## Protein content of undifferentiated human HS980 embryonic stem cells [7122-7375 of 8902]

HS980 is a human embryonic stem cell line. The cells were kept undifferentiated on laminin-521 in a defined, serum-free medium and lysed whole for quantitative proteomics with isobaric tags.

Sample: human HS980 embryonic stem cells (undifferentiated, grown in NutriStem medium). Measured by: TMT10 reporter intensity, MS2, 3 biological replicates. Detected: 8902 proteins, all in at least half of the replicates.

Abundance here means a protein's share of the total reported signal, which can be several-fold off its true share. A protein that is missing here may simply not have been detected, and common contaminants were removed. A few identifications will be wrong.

| rank | gene | accession | protein | share (ppm) |
| --- | --- | --- | --- | --- |
| 7122 | DUSP11 | O75319 | RNA/RNP complex-1-interacting phosphatase | 9.6 |
| 7123 | PLA2G2A | P14555 | Phospholipase A2, membrane associated | 9.6 |
| 7124 | BRAF | P15056 | Serine/threonine-protein kinase B-raf | 9.6 |
| 7125 | CLUAP1 | Q96AJ1 | Clusterin-associated protein 1 | 9.6 |
| 7126 | COX11 | Q9Y6N1 | Cytochrome c oxidase assembly protein COX11, mitochondrial | 9.6 |
| 7127 | ATP6V0A4 | Q9HBG4 | V-type proton ATPase 116 kDa subunit a 4 | 9.6 |
| 7128 | PTGES | O14684 | Prostaglandin E synthase | 9.6 |
| 7129 | C2CD2 | Q9Y426 | C2 domain-containing protein 2 | 9.6 |
| 7130 | ARHGAP31 | Q2M1Z3 | Rho GTPase-activating protein 31 | 9.6 |
| 7131 | AIG1 | Q9NVV5 | Androgen-induced gene 1 protein | 9.6 |
| 7132 | SEZ6L2 | Q6UXD5 | Seizure 6-like protein 2 | 9.6 |
| 7133 | LSAMP | Q13449 | Limbic system-associated membrane protein | 9.5 |
| 7134 | NPRL3 | Q12980 | GATOR1 complex protein NPRL3 | 9.5 |
| 7135 | PLPP1 | O14494 | Phospholipid phosphatase 1 | 9.5 |
| 7136 | ZBTB39 | O15060 | Zinc finger and BTB domain-containing protein 39 | 9.5 |
| 7137 | TMEM181 | Q9P2C4 | Transmembrane protein 181 | 9.5 |
| 7138 | LATS1 | O95835 | Serine/threonine-protein kinase LATS1 | 9.5 |
| 7139 | TMEM47 | Q9BQJ4 | Transmembrane protein 47 | 9.5 |
| 7140 | AASDH | Q4L235 | Beta-alanine-activating enzyme | 9.5 |
| 7141 | PAAT | Q9H8K7 | ATPase PAAT | 9.5 |
| 7142 | ADCY3 | O60266 | Adenylate cyclase type 3 | 9.5 |
| 7143 | SMPD1 | P17405 | Sphingomyelin phosphodiesterase | 9.5 |
| 7144 | SLC16A2 | P36021 | Monocarboxylate transporter 8 | 9.5 |
| 7145 | FURIN | P09958 | Furin | 9.5 |
| 7146 | SYNPO2 | Q9UMS6 | Synaptopodin-2 | 9.5 |
| 7147 | TMEM41A | Q96HV5 | Transmembrane protein 41A | 9.4 |
| 7148 | MED11 | Q9P086 | Mediator of RNA polymerase II transcription subunit 11 | 9.4 |
| 7149 | ZBED5 | Q49AG3 | Zinc finger BED domain-containing protein 5 | 9.4 |
| 7150 | DOP1A | Q5JWR5 | Protein DOP1A | 9.4 |
| 7151 | SOX3 | P41225 | Transcription factor SOX-3 | 9.4 |
| 7152 | ARHGAP23 | Q9P227 | Rho GTPase-activating protein 23 | 9.4 |
| 7153 | FGFR2 | P21802 | Fibroblast growth factor receptor 2 | 9.4 |
| 7154 | PLCXD1 | Q9NUJ7 | PI-PLC X domain-containing protein 1 | 9.4 |
| 7155 | CEP89 | Q96ST8 | Centrosomal protein of 89 kDa | 9.4 |
| 7156 | MED30 | Q96HR3 | Mediator of RNA polymerase II transcription subunit 30 | 9.4 |
| 7157 | CIAO2A | Q9H5X1 | Cytosolic iron-sulfur assembly component 2A | 9.4 |
| 7158 | RFLNB | Q8N5W9 | Refilin-B | 9.3 |
| 7159 | BHMT | Q93088 | Betaine--homocysteine S-methyltransferase 1 | 9.3 |
| 7160 | NDFIP2 | Q9NV92 | NEDD4 family-interacting protein 2 | 9.3 |
| 7161 | AP1AR | Q63HQ0 | AP-1 complex-associated regulatory protein | 9.3 |
| 7162 | ROGDI | Q9GZN7 | Protein rogdi homolog | 9.3 |
| 7163 | ZNF114 | Q8NC26 | Zinc finger protein 114 | 9.3 |
| 7164 | KCTD6 | Q8NC69 | BTB/POZ domain-containing protein KCTD6 | 9.3 |
| 7165 | ZHX3 | Q9H4I2 | Zinc fingers and homeoboxes protein 3 | 9.3 |
| 7166 | SLC30A7 | Q8NEW0 | Zinc transporter 7 | 9.3 |
| 7167 | BET1L | Q9NYM9 | BET1-like protein | 9.3 |
| 7168 | TTC39B | Q5VTQ0 | Tetratricopeptide repeat protein 39B | 9.3 |
| 7169 | ABITRAM | Q9NX38 | Protein Abitram | 9.3 |
| 7170 | COL7A1 | Q02388 | Collagen alpha-1(VII) chain | 9.3 |
| 7171 | MTFMT | Q96DP5 | Methionyl-tRNA formyltransferase, mitochondrial | 9.3 |
| 7172 | TMEM115 | Q12893 | Transmembrane protein 115 | 9.3 |
| 7173 | ICMT | O60725 | Protein-S-isoprenylcysteine O-methyltransferase | 9.3 |
| 7174 | BBS9 | Q3SYG4 | Protein PTHB1 | 9.2 |
| 7175 | MYO19 | Q96H55 | Unconventional myosin-XIX | 9.2 |
| 7176 | ZNF385A | Q96PM9 | Zinc finger protein 385A | 9.2 |
| 7177 | STBD1 | O95210 | Starch-binding domain-containing protein 1 | 9.2 |
| 7178 | PCTP | Q9UKL6 | Phosphatidylcholine transfer protein | 9.2 |
| 7179 | JAZF1 | Q86VZ6 | Juxtaposed with another zinc finger protein 1 | 9.2 |
| 7180 | LARP1B | Q659C4 | La-related protein 1B | 9.2 |
| 7181 | ITGB3 | P05106 | Integrin beta-3 | 9.2 |
| 7182 | ZNF691 | Q5VV52 | Zinc finger protein 691 | 9.2 |
| 7183 | GTF2H3 | Q13889 | General transcription factor IIH subunit 3 | 9.2 |
| 7184 | CDK8 | P49336 | Cyclin-dependent kinase 8 | 9.2 |
| 7185 | TRAF3IP1 | Q8TDR0 | TRAF3-interacting protein 1 | 9.2 |
| 7186 | IRAK1 | P51617 | Interleukin-1 receptor-associated kinase 1 | 9.2 |
| 7187 | TDG | Q13569 | G/T mismatch-specific thymine DNA glycosylase | 9.1 |
| 7188 | MSRB3 | F5H6G9 | Peptide-methionine (R)-S-oxide reductase | 9.1 |
| 7189 | QPCTL | Q9NXS2 | Glutaminyl-peptide cyclotransferase-like protein | 9.1 |
| 7190 | WDR53 | Q7Z5U6 | WD repeat-containing protein 53 | 9.1 |
| 7191 | KATNAL1 | Q9BW62 | Katanin p60 ATPase-containing subunit A-like 1 | 9.1 |
| 7192 | FBXL3 | Q9UKT7 | F-box/LRR-repeat protein 3 | 9.1 |
| 7193 | SERINC1 | Q9NRX5 | Serine incorporator 1 | 9.1 |
| 7194 | RAB4B | P61018 | Ras-related protein Rab-4B | 9.1 |
| 7195 | CARD10 | Q9BWT7 | Caspase recruitment domain-containing protein 10 | 9.1 |
| 7196 | IFIT2 | P09913 | Interferon-induced protein with tetratricopeptide repeats 2 | 9.1 |
| 7197 | TSEN15 | Q8WW01 | tRNA-splicing endonuclease subunit Sen15 | 9.1 |
| 7198 | PTEN | P60484 | Phosphatidylinositol 3,4,5-trisphosphate 3-phosphatase and dual-specificity protein phosphatase PTEN | 9.1 |
| 7199 | EVI5L | Q96CN4 | EVI5-like protein | 9 |
| 7200 | AKTIP | Q9H8T0 | AKT-interacting protein | 9 |
| 7201 | LZTS3 | O60299 | Leucine zipper putative tumor suppressor 3 | 9 |
| 7202 | ZNF286A | Q9HBT8 | Zinc finger protein 286A | 9 |
| 7203 | LPL | P06858 | Lipoprotein lipase | 9 |
| 7204 | ZNF620 | Q6ZNG0 | Zinc finger protein 620 | 9 |
| 7205 | SMURF2 | Q9HAU4 | E3 ubiquitin-protein ligase SMURF2 | 9 |
| 7206 | IFFO2 | Q5TF58 | Intermediate filament family orphan 2 | 9 |
| 7207 | USP43 | Q70EL4 | Ubiquitin carboxyl-terminal hydrolase 43 | 9 |
| 7208 | GATA2 | P23769 | Endothelial transcription factor GATA-2 | 9 |
| 7209 | AGFG2 | O95081 | Arf-GAP domain and FG repeat-containing protein 2 | 9 |
| 7210 | UBE2B | P63146 | Ubiquitin-conjugating enzyme E2 B | 9 |
| 7211 | BTN2A1 | Q7KYR7 | Butyrophilin subfamily 2 member A1 | 9 |
| 7212 | KLHL15 | Q96M94 | Kelch-like protein 15 | 9 |
| 7213 | ZSCAN18 | Q8TBC5 | Zinc finger and SCAN domain-containing protein 18 | 9 |
| 7214 | KIAA1958 | Q8N8K9 | Uncharacterized protein KIAA1958 | 9 |
| 7215 | YIPF6 | Q96EC8 | Protein YIPF6 | 9 |
| 7216 | TAB3 | Q8N5C8 | TGF-beta-activated kinase 1 and MAP3K7-binding protein 3 | 9 |
| 7217 | RABIF | P47224 | Guanine nucleotide exchange factor MSS4 | 9 |
| 7218 | NFKBIB | Q15653 | NF-kappa-B inhibitor beta | 9 |
| 7219 | CDH13 | P55290 | Cadherin-13 | 8.9 |
| 7220 | PRMT9 | Q6P2P2 | Protein arginine N-methyltransferase 9 | 8.9 |
| 7221 | WFDC2 | Q14508 | WAP four-disulfide core domain protein 2 | 8.9 |
| 7222 | MED31 | Q9Y3C7 | Mediator of RNA polymerase II transcription subunit 31 | 8.9 |
| 7223 | TTC14 | Q96N46 | Tetratricopeptide repeat protein 14 | 8.9 |
| 7224 | MBD1 | Q9UIS9 | Methyl-CpG-binding domain protein 1 | 8.9 |
| 7225 | ZFAND2B | Q8WV99 | AN1-type zinc finger protein 2B | 8.9 |
| 7226 | SARDH | Q9UL12 | Sarcosine dehydrogenase, mitochondrial | 8.9 |
| 7227 | BORCS5 | Q969J3 | BLOC-1-related complex subunit 5 | 8.9 |
| 7228 | FOXP4 | Q8IVH2 | Forkhead box protein P4 | 8.9 |
| 7229 | PSMB10 | P40306 | Proteasome subunit beta type-10 | 8.8 |
| 7230 | MAPKBP1 | O60336 | Mitogen-activated protein kinase-binding protein 1 | 8.8 |
| 7231 | ZFYVE19 | Q96K21 | Abscission/NoCut checkpoint regulator | 8.8 |
| 7232 | LXN | Q9BS40 | Latexin | 8.8 |
| 7233 | PPP3CC | P48454 | Serine/threonine-protein phosphatase 2B catalytic subunit gamma isoform | 8.8 |
| 7234 | SMIM7 | Q9BQ49 | Small integral membrane protein 7 | 8.8 |
| 7235 | RNF11 | Q9Y3C5 | RING finger protein 11 | 8.8 |
| 7236 | MBLAC2 | Q68D91 | Acyl-coenzyme A thioesterase MBLAC2 | 8.8 |
| 7237 | MTX3 | Q5HYI7 | Metaxin-3 | 8.8 |
| 7238 | TSPYL4 | Q9UJ04 | Testis-specific Y-encoded-like protein 4 | 8.8 |
| 7239 | PLPP6 | Q8IY26 | Polyisoprenoid diphosphate/phosphate phosphohydrolase PLPP6 | 8.8 |
| 7240 | SERPINB7 | O75635 | Serpin B7 | 8.8 |
| 7241 | ALKBH3 | Q96Q83 | Alpha-ketoglutarate-dependent dioxygenase alkB homolog 3 | 8.8 |
| 7242 | TLE5 | Q08117 | TLE family member 5 | 8.8 |
| 7243 | ANKHD1-EIF4EBP3 | H7C0V5 | ANKHD1-EIF4EBP3 readthrough | 8.8 |
| 7244 | RNF41 | Q9H4P4 | E3 ubiquitin-protein ligase NRDP1 | 8.8 |
| 7245 | ASB1 | Q9Y576 | Ankyrin repeat and SOCS box protein 1 | 8.8 |
| 7246 | GDAP1L1 | Q96MZ0 | Ganglioside-induced differentiation-associated protein 1-like 1 | 8.7 |
| 7247 | GDPGP1 | Q6ZNW5 | GDP-D-glucose phosphorylase 1 | 8.7 |
| 7248 | WASF3 | Q9UPY6 | Actin-binding protein WASF3 | 8.7 |
| 7249 | MTUS1 | Q9ULD2 | Microtubule-associated tumor suppressor 1 | 8.7 |
| 7250 | SIGIRR | Q6IA17 | Single Ig IL-1-related receptor | 8.7 |
| 7251 | ART5 | Q96L15 | Ecto-ADP-ribosyltransferase 5 | 8.6 |
| 7252 | ADARB1 | P78563 | Double-stranded RNA-specific editase 1 | 8.6 |
| 7253 | FOXP1 | Q9H334 | Forkhead box protein P1 | 8.6 |
| 7254 | CTSH | P09668 | Pro-cathepsin H | 8.6 |
| 7255 | HGSNAT | Q68CP4 | Heparan-alpha-glucosaminide N-acetyltransferase | 8.6 |
| 7256 | FIRRM | Q9NSG2 | FIGNL1-interacting regulator of recombination and mitosis | 8.6 |
| 7257 | CRIPT | Q9P021 | Cysteine-rich PDZ-binding protein | 8.6 |
| 7258 | PTDSS1 | P48651 | Phosphatidylserine synthase 1 | 8.6 |
| 7259 | TTLL4 | Q14679 | Tubulin monoglutamylase TTLL4 | 8.6 |
| 7260 | ITGA1 | P56199 | Integrin alpha-1 | 8.6 |
| 7261 | SNAPC3 | Q92966 | snRNA-activating protein complex subunit 3 | 8.6 |
| 7262 | HDDC3 | Q8N4P3 | Guanosine-3',5'-bis(diphosphate) 3'-pyrophosphohydrolase MESH1 | 8.6 |
| 7263 | IFT20 | Q8IY31 | Intraflagellar transport protein 20 homolog | 8.6 |
| 7264 | RNF170 | Q96K19 | E3 ubiquitin-protein ligase RNF170 | 8.6 |
| 7265 | A0A1W2PRW1 | A0A1W2PRW1 |  | 8.6 |
| 7266 | ENDOU | P21128 | Uridylate-specific endoribonuclease | 8.6 |
| 7267 | SGCB | Q16585 | Beta-sarcoglycan | 8.6 |
| 7268 | ERICH5 | Q6P6B1 | Glutamate-rich protein 5 | 8.6 |
| 7269 | TRIM36 | Q9NQ86 | E3 ubiquitin-protein ligase TRIM36 | 8.5 |
| 7270 | FBN3 | Q75N90 | Fibrillin-3 | 8.5 |
| 7271 | PDP2 | Q9P2J9 | [Pyruvate dehydrogenase [acetyl-transferring]]-phosphatase 2, mitochondrial | 8.5 |
| 7272 | ADAMTSL4 | Q6UY14 | ADAMTS-like protein 4 | 8.5 |
| 7273 | SERPINF1 | P36955 | Pigment epithelium-derived factor | 8.5 |
| 7274 | SLC67A1 | Q96BI1 | Solute carrier family 67 member A1 | 8.5 |
| 7275 | ZCCHC10 | Q8TBK6 | Zinc finger CCHC domain-containing protein 10 | 8.5 |
| 7276 | REST | Q13127 | RE1-silencing transcription factor | 8.5 |
| 7277 | INPP4B | O15327 | Inositol polyphosphate 4-phosphatase type II | 8.5 |
| 7278 | METTL2A | Q96IZ6 | tRNA N(3)-cytidine methyltransferase METTL2A | 8.5 |
| 7279 | LIG4 | P49917 | DNA ligase 4 | 8.5 |
| 7280 | SCRN3 | Q0VDG4 | Secernin-3 | 8.5 |
| 7281 | THAP4 | Q8WY91 | Peroxynitrite isomerase THAP4 | 8.5 |
| 7282 | DHRSX | Q8N5I4 | Polyprenol dehydrogenase | 8.5 |
| 7283 | MSL1 | Q68DK7 | Male-specific lethal 1 homolog | 8.4 |
| 7284 | GTPBP8 | Q8N3Z3 | GTP-binding protein 8 | 8.4 |
| 7285 | FOXO3 | O43524 | Forkhead box protein O3 | 8.4 |
| 7286 | SNX16 | P57768 | Sorting nexin-16 | 8.4 |
| 7287 | MCRIP2 | Q9BUT9 | MAPK regulated corepressor interacting protein 2 | 8.4 |
| 7288 | UBXN2A | P68543 | UBX domain-containing protein 2A | 8.4 |
| 7289 | WIPF1 | O43516 | WAS/WASL-interacting protein family member 1 | 8.4 |
| 7290 | KBTBD11 | O94819 | Kelch repeat and BTB domain-containing protein 11 | 8.4 |
| 7291 | VEPH1 | Q14D04 | Ventricular zone-expressed PH domain-containing protein homolog 1 | 8.3 |
| 7292 | EXT1 | Q16394 | Exostosin-1 | 8.3 |
| 7293 | ANKRD16 | Q6P6B7 | Ankyrin repeat domain-containing protein 16 | 8.3 |
| 7294 | PKDCC | Q504Y2 | Extracellular tyrosine-protein kinase PKDCC | 8.3 |
| 7295 | PLAT | P00750 | Tissue-type plasminogen activator | 8.3 |
| 7296 | HELB | Q8NG08 | DNA helicase B | 8.3 |
| 7297 | KCTD2 | Q14681 | BTB/POZ domain-containing protein KCTD2 | 8.3 |
| 7298 | COL4A5 | P29400 | Collagen alpha-5(IV) chain | 8.3 |
| 7299 | CEP128 | Q6ZU80 | Centrosomal protein of 128 kDa | 8.3 |
| 7300 | ABHD5 | Q8WTS1 | 1-acylglycerol-3-phosphate O-acyltransferase ABHD5 | 8.3 |
| 7301 | ALDH8A1 | Q9H2A2 | 2-aminomuconic semialdehyde dehydrogenase | 8.3 |
| 7302 | H3-7 | Q5TEC6 | Histone H3-7 | 8.3 |
| 7303 | RGP1 | Q92546 | RAB6A-GEF complex partner protein 2 | 8.3 |
| 7304 | RFXAP | O00287 | Regulatory factor X-associated protein | 8.3 |
| 7305 | PXMP4 | Q9Y6I8 | Peroxisomal membrane protein 4 | 8.3 |
| 7306 | LARGE2 | Q8N3Y3 | Xylosyl- and glucuronyltransferase LARGE2 | 8.3 |
| 7307 | NCOA7 | Q8NI08 | Nuclear receptor coactivator 7 | 8.2 |
| 7308 | LYST | Q99698 | Lysosomal-trafficking regulator | 8.2 |
| 7309 | CRPPA | A4D126 | D-ribitol-5-phosphate cytidylyltransferase | 8.2 |
| 7310 | PHC2 | Q8IXK0 | Polyhomeotic-like protein 2 | 8.2 |
| 7311 | CHKB | Q9Y259 | Choline/ethanolamine kinase | 8.2 |
| 7312 | CACNA2D2 | Q9NY47 | Voltage-dependent calcium channel subunit alpha-2/delta-2 | 8.2 |
| 7313 | JPH2 | Q9BR39 | Junctophilin-2 | 8.2 |
| 7314 | BEND5 | Q7L4P6 | BEN domain-containing protein 5 | 8.2 |
| 7315 | ARLN | Q8WVX3 | Sarcoplasmic/endoplasmic reticulum calcium ATPase regulator ARLN | 8.2 |
| 7316 | MLX | Q9UH92 | Max-like protein X | 8.2 |
| 7317 | BRD9 | Q9H8M2 | Bromodomain-containing protein 9 | 8.2 |
| 7318 | ZBTB9 | Q96C00 | Zinc finger and BTB domain-containing protein 9 | 8.2 |
| 7319 | GPBP1L1 | Q9HC44 | Vasculin-like protein 1 | 8.2 |
| 7320 | ATG4C | Q96DT6 | Cysteine protease ATG4C | 8.2 |
| 7321 | CPQ | Q9Y646 | Carboxypeptidase Q | 8.2 |
| 7322 | SIDT2 | Q8NBJ9 | SID1 transmembrane family member 2 | 8.1 |
| 7323 | ZFYVE26 | Q68DK2 | Zinc finger FYVE domain-containing protein 26 | 8.1 |
| 7324 | SLC7A6 | Q92536 | Y+L amino acid transporter 2 | 8.1 |
| 7325 | METTL8 | Q9H825 | tRNA N(3)-cytidine methyltransferase METTL8, mitochondrial | 8.1 |
| 7326 | SMYD4 | Q8IYR2 | Protein-lysine N-methyltransferase SMYD4 | 8.1 |
| 7327 | ZNF3 | P17036 | Zinc finger protein 3 | 8.1 |
| 7328 | MEIS1 | O00470 | Homeobox protein Meis1 | 8.1 |
| 7329 | ECHDC3 | Q96DC8 | Enoyl-CoA hydratase domain-containing protein 3, mitochondrial | 8.1 |
| 7330 | ZNF320 | A2RRD8 | Zinc finger protein 320 | 8.1 |
| 7331 | FEM1B | Q9UK73 | Protein fem-1 homolog B | 8.1 |
| 7332 | FGGY | Q96C11 | FGGY carbohydrate kinase domain-containing protein | 8.1 |
| 7333 | TPPP3 | Q9BW30 | Tubulin polymerization-promoting protein family member 3 | 8 |
| 7334 | RNF185 | Q96GF1 | E3 ubiquitin-protein ligase RNF185 | 8 |
| 7335 | PHLDB3 | Q6NSJ2 | Pleckstrin homology-like domain family B member 3 | 8 |
| 7336 | DOK1 | Q99704 | Docking protein 1 | 8 |
| 7337 | KIAA1191 | Q96A73 | Putative monooxygenase p33MONOX | 8 |
| 7338 | SLAIN1 | Q8ND83 | SLAIN motif-containing protein 1 | 8 |
| 7339 | TMOD1 | P28289 | Tropomodulin-1 | 8 |
| 7340 | TNK1 | Q13470 | Non-receptor tyrosine-protein kinase TNK1 | 8 |
| 7341 | UBTD2 | Q8WUN7 | Ubiquitin domain-containing protein 2 | 7.9 |
| 7342 | DLC1 | Q96QB1 | Rho GTPase-activating protein 7 | 7.9 |
| 7343 | RAB30 | Q15771 | Ras-related protein Rab-30 | 7.9 |
| 7344 | DCP2 | Q8IU60 | m7GpppN-mRNA hydrolase | 7.9 |
| 7345 | NCALD | P61601 | Neurocalcin-delta | 7.9 |
| 7346 | ENGASE | Q8NFI3 | Cytosolic endo-beta-N-acetylglucosaminidase | 7.9 |
| 7347 | WWC1 | Q8IX03 | Protein KIBRA | 7.9 |
| 7348 | L3HYPDH | Q96EM0 | Trans-3-hydroxy-L-proline dehydratase | 7.9 |
| 7349 | USP40 | Q9NVE5 | Ubiquitin carboxyl-terminal hydrolase 40 | 7.9 |
| 7350 | ZBTB46 | Q86UZ6 | Zinc finger and BTB domain-containing protein 46 | 7.9 |
| 7351 | TCTN3 | Q6NUS6 | Tectonic-3 | 7.9 |
| 7352 | KCNQ5 | Q9NR82 | Potassium voltage-gated channel subfamily KQT member 5 | 7.9 |
| 7353 | CDC45 | O75419 | Cell division control protein 45 homolog | 7.9 |
| 7354 | CEP95 | Q96GE4 | Centrosomal protein of 95 kDa | 7.9 |
| 7355 | ARV1 | Q9H2C2 | Protein ARV1 | 7.9 |
| 7356 | SSH2 | Q76I76 | Protein phosphatase Slingshot homolog 2 | 7.9 |
| 7357 | CASP7 | P55210 | Caspase-7 | 7.9 |
| 7358 | SLC27A1 | Q6PCB7 | Long-chain fatty acid transport protein 1 | 7.9 |
| 7359 | SYDE1 | Q6ZW31 | Rho GTPase-activating protein SYDE1 | 7.9 |
| 7360 | KLHL3 | Q9UH77 | Kelch-like protein 3 | 7.9 |
| 7361 | ALG8 | Q9BVK2 | Dolichyl pyrophosphate Glc1Man9GlcNAc2 alpha-1,3-glucosyltransferase | 7.9 |
| 7362 | TFAP4 | Q01664 | Transcription factor AP-4 | 7.9 |
| 7363 | SLC4A4 | Q9Y6R1 | Electrogenic sodium bicarbonate cotransporter 1 | 7.9 |
| 7364 | UGT3A2 | Q3SY77 | UDP-glucuronosyltransferase 3A2 | 7.9 |
| 7365 | C8orf82 | Q6P1X6 | UPF0598 protein C8orf82 | 7.8 |
| 7366 | KAT2A | Q92830 | Histone acetyltransferase KAT2A | 7.8 |
| 7367 | INO80C | Q6PI98 | INO80 complex subunit C | 7.8 |
| 7368 | TSPAN15 | O95858 | Tetraspanin-15 | 7.8 |
| 7369 | SPOP | O43791 | Speckle-type POZ protein | 7.8 |
| 7370 | TRMT10A | Q8TBZ6 | tRNA methyltransferase 10 homolog A | 7.8 |
| 7371 | GTF3C6 | Q969F1 | General transcription factor 3C polypeptide 6 | 7.8 |
| 7372 | PGK2 | P07205 | Phosphoglycerate kinase 2 | 7.8 |
| 7373 | RC3H2 | Q9HBD1 | Roquin-2 | 7.8 |
| 7374 | COX6A1 | P12074 | Cytochrome c oxidase subunit 6A1, mitochondrial | 7.8 |
| 7375 | PIP4P1 | Q86T03 | Type 1 phosphatidylinositol 4,5-bisphosphate 4-phosphatase | 7.8 |